Title: Cricetulus griseus 3-hydroxyisobutyrate dehydrogenase (I79_008461)

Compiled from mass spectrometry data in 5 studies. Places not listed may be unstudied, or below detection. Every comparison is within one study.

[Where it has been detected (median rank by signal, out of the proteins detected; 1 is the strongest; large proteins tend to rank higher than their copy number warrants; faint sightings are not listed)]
- CHO-K1GS cells — rank 660 of 4700 (1 study)
- CHO-K1 cells — rank 1000 of 4400 (3 studies, 940 to 1500)
- CHO cells — rank 660 of 1100 (1 study)

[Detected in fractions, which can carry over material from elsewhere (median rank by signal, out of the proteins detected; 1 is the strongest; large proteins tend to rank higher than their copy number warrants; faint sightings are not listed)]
- CHO cells, subcellular fractions pooled — rank 700 of 4600 (1 study)